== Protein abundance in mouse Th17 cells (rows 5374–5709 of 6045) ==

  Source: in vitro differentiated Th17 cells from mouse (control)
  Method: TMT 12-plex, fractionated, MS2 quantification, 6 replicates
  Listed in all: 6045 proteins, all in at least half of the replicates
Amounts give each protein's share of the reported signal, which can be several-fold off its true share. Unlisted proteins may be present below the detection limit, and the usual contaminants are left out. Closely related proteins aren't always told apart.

5374. Fbxo5  20 ppm
5375. Nars2  20 ppm
5376. Rabac1  20 ppm
5377. Mars2  20 ppm
5378. Tesc  20 ppm
5379. Smcr8  20 ppm
5380. Paqr4  20 ppm
5381. Lsm12  20 ppm
5382. Pnrc1  20 ppm
5383. Mnt  20 ppm
5384. Dcp1b  20 ppm
5385. Cbll1  20 ppm
5386. Itfg1  20 ppm
5387. Fbrs  20 ppm
5388. Abcb10  20 ppm
5389. Hist1h2bp  20 ppm
5390. Znf687  20 ppm
5391. Maip1  20 ppm
5392. Slc12a6  20 ppm
5393. Prdm2  20 ppm
5394. Nat2  20 ppm
5395. Leng1  20 ppm
5396. Setd8  19 ppm
5397. Mrpl18  19 ppm
5398. Ndufb10  19 ppm
5399. Itga2  19 ppm
5400. Tbc1d13  19 ppm
5401. Fadd  19 ppm
5402. Ppp3ca  19 ppm
5403. Commd6  19 ppm
5404. Bsdc1  19 ppm
5405. Ccnl2  19 ppm
5406. Mindy3  19 ppm
5407. Tmem135  19 ppm
5408. Ggnbp2  19 ppm
5409. Slc5a3  19 ppm
5410. Setd7  19 ppm
5411. Crat  19 ppm
5412. Znf346  19 ppm
5413. Nrip1  19 ppm
5414. Ctdsp1  19 ppm
5415. Atox1  19 ppm
5416. Dffb  19 ppm
5417. Flcn  19 ppm
5418. Poc1b  19 ppm
5419. Sugp2  19 ppm
5420. C1galt1  19 ppm
5421. Timm10b  19 ppm
5422. Bin3  19 ppm
5423. Atg2a  19 ppm
5424. Pomgnt1  19 ppm
5425. Airim  19 ppm
5426. Lipe  19 ppm
5427. Tbc1d2b  19 ppm
5428. Samd4b  19 ppm
5429. Tmem160  19 ppm
5430. Ctdnep1  19 ppm
5431. Retreg3  19 ppm
5432. Kdm6b  19 ppm
5433. Cpsf4  19 ppm
5434. Entpd1  18 ppm
5435. Pttg1  18 ppm
5436. Epha2  18 ppm
5437. Rnaseh1  18 ppm
5438. Gemin6  18 ppm
5439. Rap2a  18 ppm
5440. Selenof  18 ppm
5441. Gpsm1  18 ppm
5442. Tgfbr3  18 ppm
5443. Zc3hc1  18 ppm
5444. Oard1  18 ppm
5445. Eapp  18 ppm
5446. Calcrl  18 ppm
5447. Stx18  18 ppm
5448. Kbtbd4  18 ppm
5449. Mcam  18 ppm
5450. Qtrt1  18 ppm
5451. Nopchap1  18 ppm
5452. 1700021F05Rik  18 ppm
5453. Chtf18  18 ppm
5454. Trim27  18 ppm
5455. Cyp11a1  18 ppm
5456. Prkab2  18 ppm
5457. Cdk8  18 ppm
5458. 1700017B05Rik  18 ppm
5459. Smg9  18 ppm
5460. B3galt6  18 ppm
5461. Rmnd5a  18 ppm
5462. Gfod1  18 ppm
5463. Ino80d  18 ppm
5464. Pimreg  18 ppm
5465. Panx1  18 ppm
5466. Foxn3  18 ppm
5467. Hps3  18 ppm
5468. Smg5  18 ppm
5469. Mybl2  18 ppm
5470. Sirt7  18 ppm
5471. Isca1  18 ppm
5472. Tubb3  18 ppm
5473. Cgas  18 ppm
5474. Inpp1  18 ppm
5475. Crip1  18 ppm
5476. Tmem33  18 ppm
5477. Sesn3  18 ppm
5478. Ptpn18  18 ppm
5479. Glrx5  17 ppm
5480. Rpusd3  17 ppm
5481. Mrm1  17 ppm
5482. Bag4  17 ppm
5483. Mzt2  17 ppm
5484. Fam98a  17 ppm
5485. Inpp4a  17 ppm
5486. Ankrd27  17 ppm
5487. Clcn7  17 ppm
5488. Akap10  17 ppm
5489. Chrac1  17 ppm
5490. Alg12  17 ppm
5491. Mib2  17 ppm
5492. Chpf2  17 ppm
5493. Coq8a  17 ppm
5494. Snx20  17 ppm
5495. Gpr68  17 ppm
5496. Ube2j2  17 ppm
5497. Lrsam1  17 ppm
5498. Bcorl1  17 ppm
5499. Rubcn  17 ppm
5500. Cryl1  17 ppm
5501. Taf4b  17 ppm
5502. Znf143  17 ppm
5503. Fam114a1  17 ppm
5504. Psmb5  17 ppm
5505. Uqcr10  17 ppm
5506. Rnpc3  17 ppm
5507. Nfatc3  17 ppm
5508. Arl1  17 ppm
5509. Rc3h1  17 ppm
5510. Ccdc174  17 ppm
5511. Gm20441  17 ppm
5512. Acbd5  17 ppm
5513. Relb  17 ppm
5514. Mrpl53  17 ppm
5515. Pofut1  17 ppm
5516. 2410004B18Rik  17 ppm
5517. Herpud2  17 ppm
5518. Coa3  17 ppm
5519. Adam19  17 ppm
5520. Abi2  17 ppm
5521. Tmem263  17 ppm
5522. Slc25a40  17 ppm
5523. Ecd  17 ppm
5524. Polr3e  17 ppm
5525. Cyb5r4  17 ppm
5526. Gins2  17 ppm
5527. Uevld  17 ppm
5528. Syap1  17 ppm
5529. Rhot1  17 ppm
5530. Ssbp2  17 ppm
5531. Ttpal  17 ppm
5532. Irgq  17 ppm
5533. Ice1  17 ppm
5534. Kansl2  17 ppm
5535. M1ap  16 ppm
5536. Arhgef11  16 ppm
5537. Ncoa2  16 ppm
5538. Cmc2  16 ppm
5539. Ifrd2  16 ppm
5540. Lpgat1  16 ppm
5541. Ice2  16 ppm
5542. Psmg3  16 ppm
5543. Ten1  16 ppm
5544. Nxpe3  16 ppm
5545. Heatr5a  16 ppm
5546. Ndufb7  16 ppm
5547. Pxn  16 ppm
5548. Ccnl1  16 ppm
5549. Usp32  16 ppm
5550. Ubl4a  16 ppm
5551. Kcna3  16 ppm
5552. Ptdss2  16 ppm
5553. Lgmn  16 ppm
5554. Tigar  16 ppm
5555. Chtf8  16 ppm
5556. Swsap1  16 ppm
5557. Pigo  16 ppm
5558. Il1r2  16 ppm
5559. Gng12  16 ppm
5560. Znf142  16 ppm
5561. Dipk2a  16 ppm
5562. Hypk  16 ppm
5563. Golm2  16 ppm
5564. Oxr1  16 ppm
5565. Arrb1  16 ppm
5566. Gdpd1  16 ppm
5567. Mcrip2  16 ppm
5568. Aph1a  16 ppm
5569. Lrp6  16 ppm
5570. Pi4kb  16 ppm
5571. Lcmt1  16 ppm
5572. Derl1  16 ppm
5573. Ctc1  16 ppm
5574. Adarb1  16 ppm
5575. Herc3  16 ppm
5576. Ccdc90b  16 ppm
5577. Akap1  16 ppm
5578. Ext1  16 ppm
5579. N4bp2l2  16 ppm
5580. Nme3  16 ppm
5581. Rsu1  16 ppm
5582. Gtf2h2  16 ppm
5583. Rnf149  15 ppm
5584. P2rx4  15 ppm
5585. Prelid1  15 ppm
5586. Prnp  15 ppm
5587. Edrf1  15 ppm
5588. Mier2  15 ppm
5589. Eif6  15 ppm
5590. Tspan6  15 ppm
5591. Tars3  15 ppm
5592. Cdc45  15 ppm
5593. Tfdp1  15 ppm
5594. Ppp1r16b  15 ppm
5595. Ssna1  15 ppm
5596. Grwd1  15 ppm
5597. Rtf2  15 ppm
5598. Gna12  15 ppm
5599. Btla  15 ppm
5600. Exosc8  15 ppm
5601. Srgn  15 ppm
5602. Fbxw11  15 ppm
5603. Fbxo4  15 ppm
5604. Selenot  15 ppm
5605. Nfkbia  15 ppm
5606. Yju2b  15 ppm
5607. Cdca7l  15 ppm
5608. Yju2  15 ppm
5609. Galnt10  15 ppm
5610. Ldhd  15 ppm
5611. Surf1  15 ppm
5612. Gja1  15 ppm
5613. Coa7  15 ppm
5614. Csl  15 ppm
5615. 6030458C11Rik  15 ppm
5616. Psph  15 ppm
5617. Il27ra  15 ppm
5618. Marchf5  15 ppm
5619. Polr3d  14 ppm
5620. Med29  14 ppm
5621. Atp7a  14 ppm
5622. Zdhhc17  14 ppm
5623. Nlrc5  14 ppm
5624. Taf8  14 ppm
5625. Commd10  14 ppm
5626. Ptar1  14 ppm
5627. Tmem59  14 ppm
5628. Myl6b  14 ppm
5629. Tmem39b  14 ppm
5630. Nt5c3b  14 ppm
5631. Cox11  14 ppm
5632. Glrx  14 ppm
5633. Evi2b  14 ppm
5634. Abhd12  14 ppm
5635. Arl2  14 ppm
5636. Mfsd6  14 ppm
5637. Abhd11  14 ppm
5638. Agpat1  14 ppm
5639. Cd1d1  14 ppm
5640. Prf1  14 ppm
5641. Edem3  14 ppm
5642. Pex11g  14 ppm
5643. Aptx  14 ppm
5644. Prkra  14 ppm
5645. Palm  14 ppm
5646. Hsd11b1  14 ppm
5647. Fkbp11  14 ppm
5648. Fam98c  14 ppm
5649. Gmnn  14 ppm
5650. Nsmce4a  14 ppm
5651. Cers5  13 ppm
5652. Ywhaq  13 ppm
5653. Cpped1  13 ppm
5654. Tor2a  13 ppm
5655. Postn  13 ppm
5656. Metap2  13 ppm
5657. Tsen2  13 ppm
5658. Alpk2  13 ppm
5659. Zhx3  13 ppm
5660. Scamp2  13 ppm
5661. Eif1ad  13 ppm
5662. Zbtb7b  13 ppm
5663. Acot11  13 ppm
5664. Slc39a6  13 ppm
5665. Atg4b  13 ppm
5666. Kdsr  13 ppm
5667. Bdp1  13 ppm
5668. Cchcr1  13 ppm
5669. Otud5  13 ppm
5670. Prmt9  13 ppm
5671. Cyth2  13 ppm
5672. Dpf1  13 ppm
5673. Serpinf1  13 ppm
5674. Ankrd10  13 ppm
5675. Macrod1  13 ppm
5676. LOC676782  13 ppm
5677. Ftsj1  13 ppm
5678. Lyrm2  13 ppm
5679. Hid1  13 ppm
5680. Pyhin1  13 ppm
5681. Pias2  13 ppm
5682. Rab24  13 ppm
5683. Urod  13 ppm
5684. Zfyve26  12 ppm
5685. AW209491  12 ppm
5686. Zfp871  12 ppm
5687. Taf10  12 ppm
5688. Braf  12 ppm
5689. Gpld1  12 ppm
5690. Ino80c  12 ppm
5691. Tank  12 ppm
5692. Alad  12 ppm
5693. Selenok  12 ppm
5694. Fcho2  12 ppm
5695. Taf1a  12 ppm
5696. Mus81  12 ppm
5697. Snapc2  12 ppm
5698. Coq5  12 ppm
5699. Apip  12 ppm
5700. Rpusd4  12 ppm
5701. Zmym5  12 ppm
5702. Cdkn2d  12 ppm
5703. As3mt  12 ppm
5704. Mtmr6  12 ppm
5705. Fam193a  12 ppm
5706. Nae1  12 ppm
5707. Poc1a  12 ppm
5708. Atp8a1  12 ppm
5709. Il13  12 ppm